== VIT_00s0620g00020 – Hyaluronan/mRNA-binding protein domain-containing protein in Vitis vinifera ==

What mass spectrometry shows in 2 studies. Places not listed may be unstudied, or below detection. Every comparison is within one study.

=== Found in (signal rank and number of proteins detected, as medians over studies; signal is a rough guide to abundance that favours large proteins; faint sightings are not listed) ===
leaf petiole (Vitis vinifera with Grapevine red blotch virus) — rank 520 of 4000 (1 study)
leaf petiole — rank 620 of 3900 (1 study)
leaf (Vitis vinifera with Grapevine red blotch virus) — rank 960 of 3000 (1 study)
berry skin (Vitis vinifera with Vitis berlandieri with Vitis riparia) — rank 580 of 1000 (1 study)
leaf — rank 1000 of 2900 (1 study)
young leaf (Vitis vinifera with Grapevine red blotch virus) — rank 960 of 2400 (1 study)
berry skin — rank 660 of 1000 (1 study)
young leaf — rank 1100 of 2400 (1 study)